NPR1, Nitrogen permease reactivator protein, Saccharomyces cerevisiae [P22211]

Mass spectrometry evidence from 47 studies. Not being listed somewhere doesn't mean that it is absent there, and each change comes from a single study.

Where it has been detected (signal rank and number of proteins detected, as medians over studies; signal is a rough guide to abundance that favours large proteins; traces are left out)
cultured cells [#1800 of 3700 (39 studies, middle half 1400 to 2300)]

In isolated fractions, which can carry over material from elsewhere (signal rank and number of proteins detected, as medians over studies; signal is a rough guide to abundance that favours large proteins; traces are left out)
cultured cells, 6,000 g pellet [#800 of 4000 (1 study)]
cultured cells, 12,000 g pellet [#800 of 3600 (1 study)]
cultured cells, 24,000 g pellet [#870 of 3400 (1 study)]
cultured cells, crude membranes [#960 of 3500 (1 study)]

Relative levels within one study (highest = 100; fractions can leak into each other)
fractions of cultured cells: ER membranes, Rtn1 immunoisolation 100, carbonate-washed membranes 82, crude membranes 77, whole 38
fractions of cultured cells: 30 kDa filter retentate 100, 50 kDa filter retentate 72, 100 kDa filter retentate 40
fractions of cultured cells: 6,000 g pellet 100, 12,000 g pellet 79, 24,000 g pellet 59, 3,000 g pellet 47, down to cytosol 17

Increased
Saccharomyces cerevisiae chemostat cultures at dilution rate 0.2 per hour | nitrogen limitation (C/N 50) vs carbon limitation | 1.6x (n=2)

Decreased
Saccharomyces cerevisiae cells | 42 °C for 60 min vs 25 °C, Hsf1-depleted Msn2/4-deleted cells | 2.3x (n=3)

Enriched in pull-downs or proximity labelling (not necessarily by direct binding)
cobalt-affinity pull-downs from UV-irradiated Saccharomyces cerevisiae W303 cells | His-Hsc82 pull-down vs untagged strain pull-down | 7.1x (n=3)
cobalt-affinity pull-downs from UV-irradiated Saccharomyces cerevisiae W303 cells | His-Hsp90-Bpa pull-down vs untagged strain pull-down | 6.8x (n=3)
GFP-Trap pull-downs from baker's yeast cells | Pwp2-GFP pull-down vs GFP alone, both with empty vector | 3.8x (n=4)
GFP-Trap pull-downs from baker's yeast cells | Pwp2-GFP pull-down vs GFP alone, both with b2-DHFR clogger induced | 4.3x (n=4)
GFP-Trap pull-downs from baker's yeast cells | Utp18-GFP pull-down vs GFP alone, both with b2-DHFR clogger induced | 2.3x (n=4)

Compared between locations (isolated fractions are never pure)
Saccharomyces cerevisiae cells expressing Elo3 bait grown in SCD complete medium | Elo3-isolated ER membranes vs whole cell lysate | 1.6x higher (n=3)
Saccharomyces cerevisiae cells expressing Rtn1 bait grown in SCD complete medium | Rtn1-isolated ER membranes vs whole cell lysate | 1.7x higher (n=3)

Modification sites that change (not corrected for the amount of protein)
S125 phosphorylation (P22211): Saccharomyces cerevisiae wild-type cells grown in synthetic dextrose complete medium | nitrogen starvation vs exponential growth, wild type | 3.2x lower (n=6)
S136 phosphorylation (P22211): Saccharomyces cerevisiae wild-type cells grown in synthetic dextrose complete medium | nitrogen starvation vs exponential growth, wild type | 5.3x lower (n=6)
S137 phosphorylation (P22211): Saccharomyces cerevisiae cells grown in SD medium | heat shock vs exponential growth, both untreated | 2.1x higher (n=3)
S137 phosphorylation (P22211): Saccharomyces cerevisiae wild-type cells grown in synthetic dextrose complete medium | nitrogen starvation vs exponential growth, wild type | 5.9x lower (n=6)
S137 phosphorylation (P22211): Saccharomyces cerevisiae BY4741 cells | starvation vs exponential growth | 2x higher (n=2)
S141 phosphorylation (P22211): Saccharomyces cerevisiae cells grown in SD medium | heat shock vs exponential growth, both untreated | quantified only in heat shock untreated (n=3)
S141 phosphorylation (P22211): Saccharomyces cerevisiae BY4741 cells | starvation vs exponential growth | 1.7x higher (n=2)
S167 phosphorylation (P22211): Saccharomyces cerevisiae wild-type cells grown in synthetic dextrose complete medium | nitrogen starvation vs exponential growth, wild type | 8.7x higher (n=6)
S169 phosphorylation (P22211): Saccharomyces cerevisiae cells grown in synthetic dextrose complete medium | npr1 deletion vs wild type, both treated with rapamycin for 1 h | 11x lower (n=3)
S169 phosphorylation (P22211): Saccharomyces cerevisiae wild-type cells grown in synthetic dextrose complete medium | nitrogen starvation vs exponential growth, wild type | 5.6x lower (n=6)
S173 phosphorylation (P22211): Saccharomyces cerevisiae cells grown in synthetic dextrose complete medium | npr1 deletion vs wild type, both treated with rapamycin for 1 h | 12x lower (n=3)
S20 phosphorylation (P22211): Saccharomyces cerevisiae wild-type cells grown in synthetic dextrose complete medium | nitrogen starvation vs exponential growth, wild type | 2.9x higher (n=6)
S238 phosphorylation (P22211): Saccharomyces cerevisiae wild-type cells grown in synthetic dextrose complete medium | nitrogen starvation vs exponential growth, wild type | 2.3x lower (n=6)
S241 phosphorylation (P22211): Saccharomyces cerevisiae wild-type cells grown in synthetic dextrose complete medium | nitrogen starvation vs exponential growth, wild type | 6.6x lower (n=6)
S249 phosphorylation (P22211): Saccharomyces cerevisiae wild-type cells grown in synthetic dextrose complete medium | nitrogen starvation vs exponential growth, wild type | 4.7x lower (n=6)
S251 phosphorylation (P22211): Saccharomyces cerevisiae wild-type cells grown in synthetic dextrose complete medium | nitrogen starvation vs exponential growth, wild type | 8.7x lower (n=6)
S257 phosphorylation (P22211): Saccharomyces cerevisiae BY4741 cells | starvation vs exponential growth | 2.7x higher (n=2)
S260 phosphorylation (P22211): Saccharomyces cerevisiae wild-type cells grown in synthetic dextrose complete medium | nitrogen starvation vs exponential growth, wild type | 4.7x lower (n=6)
S288 phosphorylation (P22211): Saccharomyces cerevisiae wild-type cells grown in synthetic dextrose complete medium | nitrogen starvation vs exponential growth, wild type | 2.2x lower (n=6)
S292 phosphorylation (P22211): Saccharomyces cerevisiae wild-type cells grown in synthetic dextrose complete medium | nitrogen starvation vs exponential growth, wild type | 4.6x lower (n=6)
S304 phosphorylation (P22211): Saccharomyces cerevisiae wild-type cells grown in synthetic dextrose complete medium | nitrogen starvation vs exponential growth, wild type | 5.4x lower (n=6)
S316 phosphorylation (P22211): Saccharomyces cerevisiae wild-type cells grown in synthetic dextrose complete medium | nitrogen starvation vs exponential growth, wild type | 2x higher (n=6)
S320 phosphorylation (P22211): Saccharomyces cerevisiae cells grown in synthetic dextrose complete medium | npr1 deletion vs wild type, both treated with rapamycin for 1 h | 26x lower (n=3)
S34 phosphorylation (P22211): Saccharomyces cerevisiae wild-type cells grown in synthetic dextrose complete medium | nitrogen starvation vs exponential growth, wild type | 2.4x higher (n=6)
S353 phosphorylation (P22211): Saccharomyces cerevisiae cells grown in SD medium | 8 days of starvation vs exponential growth, both untreated | 4.9x higher (n=3)
S353 phosphorylation (P22211): Saccharomyces cerevisiae wild-type cells grown in synthetic dextrose complete medium | nitrogen starvation vs exponential growth, wild type | 2.4x lower (n=6)
S353 phosphorylation (P22211): Saccharomyces cerevisiae BY4741 cells | starvation vs exponential growth | 4.4x higher (n=2)
S356 phosphorylation (P22211): Saccharomyces cerevisiae wild-type cells grown in synthetic dextrose complete medium | nitrogen starvation vs exponential growth, wild type | 3.5x lower (n=6)
S357 phosphorylation (P22211): Saccharomyces cerevisiae cells grown in SD medium | 8 days of starvation vs exponential growth, both untreated | 3.5x higher (n=3)
S357 phosphorylation (P22211): Saccharomyces cerevisiae wild-type cells grown in synthetic dextrose complete medium | nitrogen starvation vs exponential growth, wild type | 4.3x lower (n=6)
S357 phosphorylation (P22211): Saccharomyces cerevisiae BY4741 cells | starvation vs exponential growth | 6.4x higher (n=2)
S36 phosphorylation (P22211): Saccharomyces cerevisiae wild-type cells grown in synthetic dextrose complete medium | nitrogen starvation vs exponential growth, wild type | 2.6x higher (n=6)
S41 phosphorylation (P22211): Saccharomyces cerevisiae wild-type cells grown in synthetic dextrose complete medium | nitrogen starvation vs exponential growth, wild type | 2.9x higher (n=6)
S45 phosphorylation (P22211): Saccharomyces cerevisiae cells grown in synthetic dextrose complete medium | npr1 deletion vs wild type, both treated with rapamycin for 1 h | 51x lower (n=3)
S45 phosphorylation (P22211): Saccharomyces cerevisiae BY4741 cells | starvation vs exponential growth | 4.7x higher (n=2)
S51 phosphorylation (P22211): Saccharomyces cerevisiae wild-type cells grown in synthetic dextrose complete medium | nitrogen starvation vs exponential growth, wild type | 5.7x lower (n=6)
S53 phosphorylation (P22211): Saccharomyces cerevisiae wild-type cells grown in synthetic dextrose complete medium | nitrogen starvation vs exponential growth, wild type | 10x higher (n=6)
S681 phosphorylation (P22211): Saccharomyces cerevisiae wild-type cells grown in synthetic dextrose complete medium | nitrogen starvation vs exponential growth, wild type | 6.4x higher (n=6)
T155 phosphorylation (P22211): Saccharomyces cerevisiae wild-type cells grown in synthetic dextrose complete medium | nitrogen starvation vs exponential growth, wild type | 3.7x lower (n=6)
T301 phosphorylation (P22211): Saccharomyces cerevisiae wild-type cells grown in synthetic dextrose complete medium | nitrogen starvation vs exponential growth, wild type | 3.2x lower (n=6)
T305 phosphorylation (P22211): Saccharomyces cerevisiae wild-type cells grown in synthetic dextrose complete medium | nitrogen starvation vs exponential growth, wild type | 4.6x lower (n=6)
T330 phosphorylation (P22211): Saccharomyces cerevisiae wild-type cells grown in synthetic dextrose complete medium | nitrogen starvation vs exponential growth, wild type | 2x higher (n=6)